Human PaTu-8988T pancreatic cancer cells: 500 nM brequinar versus DMSO for 24 hours

PaTu-8988T pancreatic ductal adenocarcinoma cells were given 500 nM brequinar or DMSO vehicle for 24 hours. Brequinar blocks dihydroorotate dehydrogenase (DHODH), a mitochondrial enzyme of the de novo pyrimidine synthesis pathway. At this lower dose the pathway is only partly inhibited.

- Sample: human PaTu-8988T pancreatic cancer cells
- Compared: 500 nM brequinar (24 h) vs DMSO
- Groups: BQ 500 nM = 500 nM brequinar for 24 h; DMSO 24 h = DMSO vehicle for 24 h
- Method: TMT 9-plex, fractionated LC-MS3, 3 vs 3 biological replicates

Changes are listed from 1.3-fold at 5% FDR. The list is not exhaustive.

Of 7079 proteins compared, 70 were higher and 77 lower in “BQ 500 nM” than in “DMSO 24 h”.

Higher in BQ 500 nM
Tissue-type plasminogen activator (PLAT): 2.6-fold, 3/3 agree; Zinc finger protein 445 (ZNF445): 1.8-fold, 3/3 agree; Glutamine synthetase (GLUL): 1.7-fold, 3/3 agree; Max dimerization protein 3 (MXD3): 1.7-fold, 3/3 agree; Methylsterol monooxygenase 1 (MSMO1): 1.7-fold, 3/3 agree; ADAMTS-like protein 4 (ADAMTSL4): 1.6-fold, 3/3 agree; Squalene synthase (FDFT1): 1.6-fold, 3/3 agree; Sodium/myo-inositol cotransporter (SLC5A3): 1.6-fold, 3/3 agree; Arginase-2, mitochondrial (ARG2): 1.6-fold, 3/3 agree; RNA polymerase I-specific transcription initiation factor RRN3 (RRN3): 1.6-fold, 3/3 agree; CCN family member 2 (CCN2): 1.6-fold, 3/3 agree; Synaptogyrin-3 (SYNGR3): 1.6-fold, 3/3 agree; Myogenesis-regulating glycosidase (MYORG): 1.6-fold, 3/3 agree; Phytanoyl-CoA dioxygenase, peroxisomal (PHYH): 1.5-fold, 3/3 agree; ATP-binding cassette sub-family A member 2 (ABCA2): 1.5-fold, 3/3 agree; Calpain-5 (CAPN5): 1.5-fold, 3/3 agree; Lanosterol 14-alpha demethylase (CYP51A1): 1.5-fold, 3/3 agree; Thiosulfate sulfurtransferase (TST): 1.5-fold, 3/3 agree; Solute carrier organic anion transporter family member 4A1 (SLCO4A1): 1.5-fold, 3/3 agree; Structure-specific endonuclease subunit SLX4 (SLX4): 1.4-fold, 3/3 agree; Transmembrane protein 242 (TMEM242): 1.4-fold, 3/3 agree.
RING finger protein 145 (RNF145): 1.4-fold, 3/3 agree; Zinc finger protein 460 (ZNF460): 1.4-fold, 3/3 agree; Bis(monoacylglycero)phosphate synthase CLN5 (CLN5): 1.4-fold, 3/3 agree; Probable D-lactate dehydrogenase, mitochondrial (LDHD): 1.4-fold, 3/3 agree; Integrin alpha-2 (ITGA2): 1.4-fold, 3/3 agree; G1/S-specific cyclin-E2 (CCNE2): 1.4-fold, 3/3 agree; Three-prime repair exonuclease 1 (TREX1): 1.4-fold, 3/3 agree; Transcription factor SOX-9 (SOX9): 1.4-fold, 3/3 agree; Inactive rhomboid protein 1 (RHBDF1): 1.4-fold, 3/3 agree; Torsin-2A (TOR2A): 1.4-fold, 3/3 agree; Beta-1,4-galactosyltransferase 5 (B4GALT5): 1.4-fold, 3/3 agree; Zinc finger and BTB domain-containing protein 38 (ZBTB38): 1.4-fold, 3/3 agree; Carboxypeptidase D (CPD): 1.4-fold, 3/3 agree; Caspase recruitment domain-containing protein 19 (CARD19): 1.4-fold, 3/3 agree; Uncharacterized protein KIAA0513 (KIAA0513): 1.4-fold, 3/3 agree; S100P-binding protein (S100PBP): 1.4-fold, 3/3 agree; Zinc finger protein GLI4 (GLI4): 1.4-fold, 3/3 agree; P2X purinoceptor 4 (P2RX4): 1.4-fold, 3/3 agree; Inositol 1,4,5-trisphosphate receptor-interacting protein (ITPRIP): 1.4-fold, 3/3 agree; Glutaminyl-peptide cyclotransferase-like protein (QPCTL): 1.4-fold, 3/3 agree; Mitochondrial coenzyme A diphosphatase NUDT8 (NUDT8): 1.4-fold, 3/3 agree.
3-hydroxy-3-methylglutaryl-coenzyme A reductase (HMGCR): 1.4-fold, 3/3 agree; Transcription factor Jun (JUN): 1.4-fold, 3/3 agree; Cell surface hyaluronidase CEMIP2 (CEMIP2): 1.3-fold, 3/3 agree; Dipeptidyl peptidase 2 (DPP7): 1.3-fold, 3/3 agree; F-box/LRR-repeat protein 6 (FBXL6): 1.3-fold, 3/3 agree; Molybdenum cofactor biosynthesis protein 1 (MOCS1): 1.3-fold, 3/3 agree; DnaJ homolog subfamily B member 9 (DNAJB9): 1.3-fold, 3/3 agree; Small G protein signaling modulator 3 (SGSM3): 1.3-fold, 3/3 agree; Ribosomal biogenesis factor (RBIS): 1.3-fold, 3/3 agree; Clathrin heavy chain 2 (CLTCL1): 1.3-fold, 3/3 agree; Coiled-coil domain-containing protein 85B (CCDC85B): 1.3-fold, 3/3 agree; Bifunctional epoxide hydrolase 2 (EPHX2): 1.3-fold, 3/3 agree; Coiled-coil domain-containing protein 92 (CCDC92): 1.3-fold, 3/3 agree; Protein SLX4IP (SLX4IP): 1.3-fold, 3/3 agree; Dual specificity protein kinase CLK3 (CLK3): 1.3-fold, 3/3 agree; Coiled-coil and C2 domain-containing protein 2A (CC2D2A): 1.3-fold, 3/3 agree; Transcription factor JunD (JUND): 1.3-fold, 3/3 agree; Protein AF1q (MLLT11): 1.3-fold, 3/3 agree; [Pyruvate dehydrogenase (acetyl-transferring)] kinase isozyme 2, mitochondrial (PDK2): 1.3-fold, 3/3 agree; Peroxisomal acyl-coenzyme A oxidase 1 (ACOX1): 1.3-fold, 3/3 agree; Sodium-dependent phosphate transporter 1 (SLC20A1): 1.3-fold, 3/3 agree.
B-cell CLL/lymphoma 7 protein family member C (BCL7C): 1.3-fold, 3/3 agree; Basal cell adhesion molecule (BCAM): 1.3-fold, 3/3 agree; Trans-Golgi network integral membrane protein 2 (TGOLN2): 1.3-fold, 3/3 agree; Aminopeptidase N (ANPEP): 1.3-fold, 3/3 agree; Protein FAM219A (FAM219A): 1.3-fold, 3/3 agree; SMC5-SMC6 complex localization factor protein 2 (SLF2): 1.3-fold, 3/3 agree; Tissue factor (F3): 1.3-fold, 3/3 agree.

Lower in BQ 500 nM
Ethanolamine kinase 1 (ETNK1): 2.1-fold, 3/3 agree; Choline kinase alpha (CHKA): 2-fold, 3/3 agree; Iron-responsive element-binding protein 2 (IREB2): 1.7-fold, 3/3 agree; Asparagine synthetase [glutamine-hydrolyzing] (ASNS): 1.6-fold, 3/3 agree; Glycogenin-1 (GYG1): 1.6-fold, 3/3 agree; Tripartite motif-containing protein 44 (TRIM44): 1.6-fold, 3/3 agree; PRELI domain containing protein 3B (PRELID3B): 1.6-fold, 3/3 agree; Ribosome biogenesis protein NSA2 homolog (NSA2): 1.6-fold, 3/3 agree; Cystathionine beta-synthase (CBS): 1.6-fold, 3/3 agree; Sodium-coupled neutral amino acid symporter 2 (SLC38A2): 1.6-fold, 3/3 agree; M-phase inducer phosphatase 2 (CDC25B): 1.5-fold, 3/3 agree; Mid1-interacting protein 1 (MID1IP1): 1.5-fold, 3/3 agree; Sequestosome-1 (SQSTM1): 1.5-fold, 3/3 agree; Interferon-related developmental regulator 1 (IFRD1): 1.5-fold, 3/3 agree; Ribosome biogenesis protein NOP53 (NOP53): 1.5-fold, 3/3 agree; Angiomotin-like protein 2 (AMOTL2): 1.5-fold, 3/3 agree; Putative elongation factor 1-alpha-like 3 (EEF1A1P5): 1.5-fold, 3/3 agree; Induced myeloid leukemia cell differentiation protein Mcl-1 (MCL1): 1.5-fold, 3/3 agree; Serine/threonine-protein kinase RIO2 (RIOK2): 1.5-fold, 3/3 agree; 1,25-dihydroxyvitamin D(3) 24-hydroxylase, mitochondrial (CYP24A1): 1.5-fold, 3/3 agree; Decreased expression in renal and prostate cancer protein (DERPC): 1.5-fold, 3/3 agree; Folliculin-interacting protein 1 (FNIP1): 1.5-fold, 3/3 agree.
Protein ecdysoneless homolog (ECD): 1.5-fold, 3/3 agree; Mitochondrial 10-formyltetrahydrofolate dehydrogenase (ALDH1L2): 1.5-fold, 3/3 agree; Thyroid transcription factor 1-associated protein 26 (CCDC59): 1.4-fold, 3/3 agree; Probable ATP-dependent RNA helicase DDX56 (DDX56): 1.4-fold, 3/3 agree; Ribosomal protein eL22-like (RPL22L1): 1.4-fold, 3/3 agree; Thymidylate synthase (TYMS): 1.4-fold, 3/3 agree; Pyridine nucleotide-disulfide oxidoreductase domain-containing protein 1 (PYROXD1): 1.4-fold, 3/3 agree; Zinc finger protein 629 (ZNF629): 1.4-fold, 3/3 agree; Metallothionein-1E (MT1E): 1.4-fold, 3/3 agree; DnaJ homolog subfamily B member 6 (DNAJB6): 1.4-fold, 3/3 agree; Ribosome production factor 1 (RPF1): 1.4-fold, 3/3 agree; Glycine--tRNA ligase (GARS1): 1.4-fold, 3/3 agree; Tyrosine--tRNA ligase, cytoplasmic (YARS1): 1.4-fold, 3/3 agree; tRNA wybutosine-synthesizing protein 4 (LCMT2): 1.4-fold, 3/3 agree; Cysteine--tRNA ligase, cytoplasmic (CARS1): 1.4-fold, 3/3 agree; Translationally-controlled tumor protein (TPT1): 1.4-fold, 3/3 agree; Thymosin beta-10 (TMSB10): 1.4-fold, 3/3 agree; Zinc finger CCCH domain-containing protein 3 (ZC3H3): 1.4-fold, 3/3 agree; Elongation factor 1-alpha 1 (EEF1A1): 1.4-fold, 3/3 agree; Phosphoserine aminotransferase (PSAT1): 1.4-fold, 3/3 agree; Cobalamin trafficking protein CblD (MMADHC): 1.4-fold, 3/3 agree; Large ribosomal subunit protein uL30 (RPL7): 1.4-fold, 3/3 agree.
Protein mono-ADP-ribosyltransferase PARP4 (PARP4): 1.4-fold, 3/3 agree; Ribosomal protein uL30-like (RPL7L1): 1.4-fold, 3/3 agree; Protein LTV1 homolog (LTV1): 1.4-fold, 3/3 agree; Phosphoserine phosphatase (PSPH): 1.4-fold, 3/3 agree; Forkhead box protein O3 (FOXO3): 1.4-fold, 3/3 agree; Cystine/glutamate transporter (SLC7A11): 1.4-fold, 3/3 agree; Cytosolic purine 5'-nucleotidase (NT5C2): 1.4-fold, 3/3 agree; F-box only protein 9 (FBXO9): 1.4-fold, 3/3 agree; WD repeat-containing protein 46 (WDR46): 1.3-fold, 3/3 agree; tRNA-specific adenosine deaminase 2 (ADAT2): 1.3-fold, 3/3 agree; E9PR30_HUMAN 40S ribosomal protein S30 (FAU): 1.3-fold, 3/3 agree; Elongation factor 2 (EEF2): 1.3-fold, 3/3 agree; Protein TALPID3 (KIAA0586): 1.3-fold, 3/3 agree; Kelch-like protein 24 (KLHL24): 1.3-fold, 3/3 agree; Large ribosomal subunit protein eL29 (RPL29): 1.3-fold, 3/3 agree; AP-5 complex subunit zeta-1 (AP5Z1): 1.3-fold, 3/3 agree; Centriolar and ciliogenesis-associated protein HYLS1 (HYLS1): 1.3-fold, 3/3 agree; Large ribosomal subunit protein uL23 (RPL23A): 1.3-fold, 3/3 agree; Paraneoplastic antigen Ma1 (PNMA1): 1.3-fold, 3/3 agree; SIN3-HDAC complex-associated factor (SINHCAF): 1.3-fold, 3/3 agree; Adenosine 5'-monophosphoramidase HINT1 (HINT1): 1.3-fold, 3/3 agree; Cystathionine gamma-lyase (CTH): 1.3-fold, 3/3 agree.
Neutral amino acid transporter A (SLC1A4): 1.3-fold, 3/3 agree; Thyroid receptor-interacting protein 6 (TRIP6): 1.3-fold, 3/3 agree; Large ribosomal subunit protein eL34 (RPL34): 1.3-fold, 3/3 agree; Sodium- and chloride-dependent glycine transporter 1 (SLC6A9): 1.3-fold, 3/3 agree; Ribosomal RNA processing protein 36 homolog (RRP36): 1.3-fold, 3/3 agree; Breast cancer anti-estrogen resistance protein 3 (BCAR3): 1.3-fold, 3/3 agree; Proline/serine-rich coiled-coil protein 1 (PSRC1): 1.3-fold, 3/3 agree; Suppressor APC domain-containing protein 2 (SAPCD2): 1.3-fold, 3/3 agree; Probable ATP-dependent RNA helicase DDX49 (DDX49): 1.3-fold, 3/3 agree; Transcription factor BTF3 (BTF3): 1.3-fold, 3/3 agree; Large ribosomal subunit protein uL24 (RPL26): 1.3-fold, 3/3 agree.

Enzymes of cholesterol synthesis, including squalene synthase (FDFT1), MSMO1 and CYP51A1, rise modestly. Several ribosome biogenesis factors (NSA2, NOP53, DDX56, LTV1, RIOK2) and thymidylate synthase fall slightly. The anti-apoptotic protein MCL1 is also among the decreased proteins.